Title: Whole-cell proteome of wild-type Saccharomyces cerevisiae BY4741 grown on glucose [1-293 of 1465]

Wild-type baker's yeast of the BY4741 background was grown in synthetic complete medium with glucose at 30 °C. Cells were lysed and digested, and the proteome was measured by data-independent (SWATH) mass spectrometry. These cells served as the control for strains lacking N-terminal acetyltransferases.

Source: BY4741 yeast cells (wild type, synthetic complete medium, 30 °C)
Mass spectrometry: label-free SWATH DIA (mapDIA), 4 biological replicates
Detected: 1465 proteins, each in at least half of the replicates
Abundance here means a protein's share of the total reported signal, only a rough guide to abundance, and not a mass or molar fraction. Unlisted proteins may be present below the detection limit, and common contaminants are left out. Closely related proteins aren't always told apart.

4/YLL024C/YJL034W/YER103W/YAL005C	1.3%
SSA2 (Heat shock protein SSA2)	1.1%
ADH1 (Alcohol dehydrogenase 1)	0.91%
2/YIL018W/YFR031C-A	0.85%
2/YLR367W/YJL190C	0.85%
2/YLR180W/YDR502C	0.8%
RPS3 (Small ribosomal subunit protein uS3)	0.75%
TEF4 (Elongation factor 1-gamma 2)	0.73%
2/YOR312C/YMR242C	0.71%
RPL38 (Large ribosomal subunit protein eL38)	0.67%
MET6 (5-methyltetrahydropteroyltriglutamate--homocysteine methyltransferase)	0.66%
2/YPL079W/YBR191W	0.65%
SSB1 (Ribosome-associated molecular chaperone SSB1)	0.64%
RPL28 (Large ribosomal subunit protein uL15)	0.63%
2/YPL240C/YMR186W	0.63%
2/YNL067W/YGL147C	0.62%
2/YKL006W/YHL001W	0.62%
2/YDR012W/YBR031W	0.62%
2/YGL189C/YER131W	0.61%
2/YNL209W/YDL229W	0.61%
RPS13 (Small ribosomal subunit protein uS15)	0.61%
2/YJL191W/YCR031C	0.61%
ENO2 (Enolase 2)	0.6%
2/YKL180W/YJL177W	0.6%
CDC19 (Pyruvate kinase 1)	0.59%
2/YPL036W/YGL008C	0.59%
SSB2 (Ribosome-associated molecular chaperone SSB2)	0.57%
YEF3 (Elongation factor 3A)	0.56%
2/YPL198W/YGL076C	0.55%
RPL32 (Large ribosomal subunit protein eL32)	0.52%
2/YPL106C/YBR169C	0.52%
2/YKR057W/YJL136C	0.51%
2/YJR145C/YHR203C	0.5%
SHM2 (Serine hydroxymethyltransferase, cytosolic)	0.5%
TMA19 (Translationally-controlled tumor protein homolog)	0.49%
SAH1 (Adenosylhomocysteinase)	0.48%
ARG1 (Argininosuccinate synthase)	0.48%
CYS3 (Cystathionine gamma-lyase)	0.48%
RPP2B (Large ribosomal subunit protein P2B)	0.48%
2/YPL249C-A/YMR194W	0.48%
POR1 (Non-selective voltage-gated ion channel 1)	0.47%
2/YLR048W/YGR214W	0.47%
2/YPL081W/YBR189W	0.46%
2/YMR143W/YDL083C	0.46%
CPR1 (Peptidyl-prolyl cis-trans isomerase)	0.46%
2/YOR293W/YMR230W	0.44%
2/YDR224C/YBL002W	0.43%
RPL30 (Large ribosomal subunit protein eL30)	0.43%
HSP60 (Heat shock protein 60, mitochondrial)	0.42%
RPL6B (Large ribosomal subunit protein eL6B)	0.42%
IPP1 (Inorganic pyrophosphatase)	0.42%
2/YPR145W/YGR124W	0.41%
RPS12 (Small ribosomal subunit protein eS12)	0.4%
TKL1 (Transketolase 1)	0.39%
3/YLL024C/YBL075C/YAL005C	0.38%
ALD6 (Magnesium-activated aldehyde dehydrogenase, cytosolic)	0.36%
2/YMR142C/YDL082W	0.35%
2/YDR025W/YBR048W	0.35%
PSA1 (Mannose-1-phosphate guanyltransferase)	0.35%
2/YDL191W/YDL136W	0.34%
3/YOL086C/YMR303C/YMR083W	0.34%
2/YLR333C/YGR027C	0.34%
RPL16B (Large ribosomal subunit protein uL13B)	0.34%
HSP10 (10 kDa heat shock protein, mitochondrial)	0.34%
PIL1 (Sphingolipid long chain base-responsive protein PIL1)	0.34%
2/YPR132W/YGR118W	0.33%
2/YML073C/YLR448W	0.33%
2/YML063W/YLR441C	0.33%
RPS1B (Small ribosomal subunit protein eS1B)	0.33%
2/YNL069C/YIL133C	0.33%
2/YML024W/YDR447C	0.33%
2/YHR010W/YDR471W	0.32%
BAT1 (Branched-chain-amino-acid aminotransferase, mitochondrial)	0.32%
RPS5 (Small ribosomal subunit protein uS7)	0.32%
FAS1 (Fatty acid synthase subunit beta)	0.31%
KRS1 (Lysine--tRNA ligase, cytoplasmic)	0.31%
GUS1 (Glutamate--tRNA ligase, cytoplasmic)	0.3%
2/YPL143W/YOR234C	0.3%
MBF1 (Multiprotein-bridging factor 1)	0.29%
2/YPR102C/YGR085C	0.29%
PDC1 (Pyruvate decarboxylase isozyme 1)	0.29%
SSZ1 (Ribosome-associated complex subunit SSZ1)	0.29%
OLA1 (Obg-like ATPase 1)	0.29%
ACT1 (Actin)	0.29%
FAS2 (Fatty acid synthase subunit alpha)	0.28%
SSE1 (Heat shock protein homolog SSE1)	0.28%
RPS2 (Small ribosomal subunit protein uS5)	0.27%
MMF1 (Protein MMF1, mitochondrial)	0.27%
CPA2 (Carbamoyl phosphate synthase arginine-specific large chain)	0.27%
FPR1 (FK506-binding protein 1)	0.26%
STI1 (Heat shock protein STI1)	0.26%
2/YNL014W/YLR249W	0.26%
PFK1 (ATP-dependent 6-phosphofructokinase subunit alpha)	0.26%
ARO8 (Aromatic/aminoadipate aminotransferase 1)	0.26%
ADE3 (C-1-tetrahydrofolate synthase, cytoplasmic)	0.26%
2/YBR084C-A/YBL027W	0.25%
VMA4 (V-type proton ATPase subunit E)	0.25%
SOD1 (Superoxide dismutase [Cu-Zn])	0.25%
2/YIL053W/YER062C	0.24%
GPP1 (Glycerol-1-phosphate phosphohydrolase 1)	0.24%
LSP1 (Sphingolipid long chain base-responsive protein LSP1)	0.24%
2/YLR406C/YDL075W	0.24%
RPL5 (Large ribosomal subunit protein uL18)	0.24%
GUA1 (GMP synthase [glutamine-hydrolyzing])	0.24%
GUK1 (Guanylate kinase)	0.24%
2/YMR121C/YLR029C	0.24%
DLD3 (D-2-hydroxyglutarate--pyruvate transhydrogenase DLD3)	0.23%
ASN1 (Asparagine synthetase [glutamine-hydrolyzing] 1)	0.23%
YDJ1 (Mitochondrial protein import protein MAS5)	0.23%
ERG13 (Hydroxymethylglutaryl-CoA synthase)	0.23%
54/YPR158W-B/YPR158W-A/YPR158C-D/YPR158C	0.23%
ERG10 (Acetyl-CoA acetyltransferase)	0.23%
2/YGR148C/YGL031C	0.23%
DPS1 (Aspartate--tRNA ligase, cytoplasmic)	0.22%
URA2 (Multifunctional protein URA2)	0.22%
GDH1 (NADP-specific glutamate dehydrogenase 1)	0.21%
RPP2A (Large ribosomal subunit protein P2A)	0.21%
RPL16A (Large ribosomal subunit protein uL13A)	0.21%
RPS7B (Small ribosomal subunit protein eS7B)	0.21%
RIB4 (6,7-dimethyl-8-ribityllumazine synthase)	0.2%
2/YOR375C/YAL062W	0.2%
YNL134C (Uncharacterized protein YNL134C)	0.2%
SAM1 (S-adenosylmethionine synthase 1)	0.2%
RPL26B (Large ribosomal subunit protein uL24B)	0.2%
COF1 (Cofilin)	0.19%
2/YJR109C/YJL130C	0.19%
ZEO1 (Protein ZEO1)	0.19%
GLN1 (Glutamine synthetase)	0.19%
URA1 (Dihydroorotate dehydrogenase (fumarate))	0.19%
2/YNL030W/YBR009C	0.19%
RPL6A (Large ribosomal subunit protein eL6A)	0.19%
RPL26A (Large ribosomal subunit protein uL24A)	0.18%
2/YDL182W/YDL131W	0.18%
BGL2 (Glucan 1,3-beta-glucosidase)	0.18%
2/YLR043C/YGR209C	0.18%
PET9 (ADP,ATP carrier protein 2)	0.18%
RPL10 (Large ribosomal subunit protein uL16)	0.18%
HIS1 (ATP phosphoribosyltransferase)	0.17%
2/YER102W/YBL072C	0.17%
DED81 (Asparagine--tRNA ligase, cytoplasmic)	0.17%
RPL37A (Large ribosomal subunit protein eL37A)	0.17%
GCD11 (Eukaryotic translation initiation factor 2 subunit gamma)	0.17%
THS1 (Threonine--tRNA ligase, cytoplasmic)	0.17%
CYS4 (Cystathionine beta-synthase)	0.16%
SET2 (Histone-lysine N-methyltransferase, H3 lysine-36 specific)	0.16%
PFK2 (ATP-dependent 6-phosphofructokinase subunit beta)	0.16%
2/YIL074C/YER081W	0.16%
RPS20 (Small ribosomal subunit protein uS10)	0.16%
2/YLL045C/YHL033C	0.16%
HSC82 (ATP-dependent molecular chaperone HSC82)	0.16%
2/YDL192W/YDL137W	0.16%
AHP1 (Peroxiredoxin AHP1)	0.16%
2/YJL052W/YGR192C	0.16%
RPS21B (Small ribosomal subunit protein eS21B)	0.16%
FUR1 (Uracil phosphoribosyltransferase)	0.16%
IDP1 (Isocitrate dehydrogenase [NADP], mitochondrial)	0.16%
ACC1 (Acetyl-CoA carboxylase)	0.15%
2/YJR148W/YHR208W	0.15%
ACO1 (Aconitate hydratase, mitochondrial)	0.15%
SNU13 (13 kDa ribonucleoprotein-associated protein)	0.15%
ARO2 (Chorismate synthase ARO2)	0.15%
NOP56 (Nucleolar protein 56)	0.15%
SMT3 (Ubiquitin-like protein SMT3)	0.15%
GND1 (6-phosphogluconate dehydrogenase, decarboxylating 1)	0.15%
LIA1 (Deoxyhypusine hydroxylase)	0.15%
RNR4 (Ribonucleoside-diphosphate reductase small chain 2)	0.15%
PUB1 (Nuclear and cytoplasmic polyadenylated RNA-binding protein PUB1)	0.15%
ASN2 (Asparagine synthetase [glutamine-hydrolyzing] 2)	0.15%
TRR1 (Thioredoxin reductase 1)	0.15%
FRS1 (Phenylalanine--tRNA ligase beta subunit)	0.15%
NOP1 (rRNA 2'-O-methyltransferase fibrillarin)	0.14%
2/YOR167C/YLR264W	0.14%
YHR020W (Putative proline--tRNA ligase YHR020W)	0.14%
ADH3 (Alcohol dehydrogenase 3, mitochondrial)	0.14%
CDC60 (Leucine--tRNA ligase, cytoplasmic)	0.14%
HIS4 (Histidine biosynthesis trifunctional protein)	0.14%
KAP123 (Importin subunit beta-4)	0.14%
ILS1 (Isoleucine--tRNA ligase, cytoplasmic)	0.14%
ADE1 (Phosphoribosylaminoimidazole-succinocarboxamide synthase)	0.14%
SIS1 (Protein SIS1)	0.14%
SGT2 (Small glutamine-rich tetratricopeptide repeat-containing protein 2)	0.13%
ATP2 (ATP synthase subunit beta, mitochondrial)	0.13%
DED1 (ATP-dependent RNA helicase DED1)	0.13%
YHB1 (Flavohemoprotein)	0.13%
LEU4 (2-isopropylmalate synthase)	0.13%
HSP82 (ATP-dependent molecular chaperone HSP82)	0.13%
NOP58 (Nucleolar protein 58)	0.13%
VAS1 (Valine--tRNA ligase, mitochondrial)	0.13%
2/YGL062W/YBR218C	0.13%
RTN1 (Reticulon-like protein 1)	0.13%
NSR1 (Nuclear localization sequence-binding protein)	0.13%
ILV2 (Acetolactate synthase catalytic subunit, mitochondrial)	0.13%
CPR6 (Peptidyl-prolyl cis-trans isomerase CPR6)	0.13%
2/YMR205C/YGR240C	0.13%
YRA1 (RNA annealing protein YRA1)	0.13%
VMA5 (V-type proton ATPase subunit C)	0.13%
DBP2 (ATP-dependent RNA helicase DBP2)	0.12%
IMD3 (Inosine-5'-monophosphate dehydrogenase 3)	0.12%
SAR1 (Small COPII coat GTPase SAR1)	0.12%
ALA1 (Alanine--tRNA ligase, mitochondrial)	0.12%
HTS1 (Histidine--tRNA ligase, mitochondrial)	0.12%
2/YML056C/YLR432W	0.12%
PMA1 (Plasma membrane ATPase 1)	0.12%
PEP4 (Saccharopepsin)	0.12%
2/YER177W/YDR099W	0.12%
CAM1 (Elongation factor 1-gamma 1)	0.12%
GLN4 (Glutamine--tRNA ligase)	0.12%
GLY1 (Low specificity L-threonine aldolase)	0.12%
ERG20 (Farnesyl pyrophosphate synthase)	0.12%
CIT1 (Citrate synthase, mitochondrial)	0.12%
PDI1 (Protein disulfide-isomerase)	0.12%
IDH2 (Isocitrate dehydrogenase [NAD] subunit 2, mitochondrial)	0.12%
OYE2 (NADPH dehydrogenase 2)	0.11%
2/YBR085W/YBL030C	0.11%
ARO1 (Pentafunctional AROM polypeptide)	0.11%
2/YLR134W/YLR044C	0.11%
PRT1 (Eukaryotic translation initiation factor 3 subunit B)	0.11%
ABP1 (Actin-binding protein)	0.11%
SCS2 (Vesicle-associated membrane protein-associated protein SCS2)	0.11%
APE3 (Aminopeptidase Y)	0.11%
APA1 (Protein APA1)	0.11%
YNK1 (Nucleoside diphosphate kinase)	0.11%
UBA1 (Ubiquitin-activating enzyme E1 1)	0.11%
TYS1 (Tyrosine--tRNA ligase, cytoplasmic)	0.11%
SUI2 (Eukaryotic translation initiation factor 2 subunit alpha)	0.11%
DHH1 (ATP-dependent RNA helicase DHH1)	0.11%
YOP1 (Protein YOP1)	0.11%
HRI1 (Protein HRI1)	0.11%
DUG1 (Cys-Gly metallodipeptidase DUG1)	0.1%
2/YOR347C/YAL038W	0.1%
RNR2 (Ribonucleoside-diphosphate reductase small chain 1)	0.1%
THR1 (Homoserine kinase)	0.1%
PDB1 (Pyruvate dehydrogenase E1 component subunit beta, mitochondrial)	0.1%
3/YPL119C/YOR204W/reverse_YHL030W	0.1%
CTS1 (Endochitinase)	0.1%
GVP36 (Protein GVP36)	0.1%
ADE4 (Amidophosphoribosyltransferase)	0.1%
YMR315W (Uncharacterized protein YMR315W)	0.1%
ARB1 (ABC transporter ATP-binding protein ARB1)	0.1%
2/YNL031C/YBR010W	0.1%
TRX1 (Thioredoxin-1)	0.1%
ADE17 (Bifunctional purine biosynthesis protein ADE17)	0.099%
FUM1 (Fumarate hydratase, mitochondrial)	0.099%
GET3 (ATPase GET3)	0.099%
PHO3 (Constitutive acid phosphatase)	0.099%
MVD1 (Diphosphomevalonate decarboxylase)	0.098%
SRO9 (RNA-binding protein SRO9)	0.098%
RPC40 (DNA-directed RNA polymerases I and III subunit RPAC1)	0.097%
YMR226C (NADP-dependent 3-hydroxy acid dehydrogenase)	0.097%
NTF2 (Nuclear transport factor 2)	0.097%
HNT1 (Adenosine 5'-monophosphoramidase HNT1)	0.096%
RPL33A (Large ribosomal subunit protein eL33A)	0.096%
RPL36B (Large ribosomal subunit protein eL36B)	0.096%
2/YLR058C/YBR263W	0.095%
ADH6 (NADP-dependent alcohol dehydrogenase 6)	0.094%
MIR1 (Mitochondrial phosphate carrier protein)	0.094%
CAR1 (Arginase)	0.094%
YPR1 (Aldehyde reductase YPR1)	0.094%
RPL31A (Large ribosomal subunit protein eL31A)	0.094%
IMD4 (Inosine-5'-monophosphate dehydrogenase 4)	0.092%
YPT7 (Ypt/Rab-type GTPase YPT7)	0.092%
URA7 (CTP synthase 1)	0.091%
SPF1 (Endoplasmic reticulum transmembrane helix translocase)	0.091%
SER1 (Phosphoserine aminotransferase)	0.091%
AAT2 (Aspartate aminotransferase, cytoplasmic)	0.09%
SUI1 (Eukaryotic translation initiation factor eIF-1)	0.09%
SAM2 (S-adenosylmethionine synthase 2)	0.09%
PST2 (Protoplast secreted protein 2)	0.089%
RDL1 (Thiosulfate:glutathione sulfurtransferase)	0.089%
GPD1 (Glycerol-3-phosphate dehydrogenase [NAD(+)] 1)	0.089%
ENO1 (Enolase 1)	0.089%
DYS1 (Deoxyhypusine synthase)	0.089%
IDH1 (Isocitrate dehydrogenase [NAD] subunit 1, mitochondrial)	0.088%
TRX2 (Thioredoxin-2)	0.087%
VMA13 (V-type proton ATPase subunit H)	0.087%
YCP4 (Flavoprotein-like protein YCP4)	0.086%
TIF11 (Eukaryotic translation initiation factor 1A)	0.086%
STM1 (Suppressor protein STM1)	0.086%
CCT7 (T-complex protein 1 subunit eta)	0.086%
SOD2 (Superoxide dismutase [Mn], mitochondrial)	0.086%
THR4 (Threonine synthase)	0.085%
UTH1 (Probable secreted beta-glucosidase UTH1)	0.085%
FUN12 (Eukaryotic translation initiation factor 5B)	0.085%
NUG1 (Nuclear GTP-binding protein NUG1)	0.084%
FPR3 (Peptidyl-prolyl cis-trans isomerase)	0.084%
ZPR1 (Zinc finger chaperone ZPR1)	0.084%
LAT1 (Dihydrolipoyllysine-residue acetyltransferase component of pyruvate dehydrogenase complex, mitochondrial)	0.083%
AHA1 (Hsp90 co-chaperone AHA1)	0.083%
YNL208W (Uncharacterized protein YNL208W)	0.083%
3/YMR056C/YBR085W/YBL030C	0.083%
MES1 (Methionine--tRNA ligase, cytoplasmic)	0.083%
GLK1 (Glucokinase-1)	0.083%
PRO2 (Gamma-glutamyl phosphate reductase)	0.082%

The most abundant proteins are what one expects of fermenting yeast: Hsp70 chaperones (SSA and SSB family), alcohol dehydrogenase ADH1, glycolytic enzymes such as enolase ENO2 and pyruvate kinase CDC19, translation factors, and many ribosomal proteins. Entries that begin with a number and list several systematic names are peptide groups shared between paralogs, most often duplicated ribosomal protein genes, and cannot be assigned to a single gene.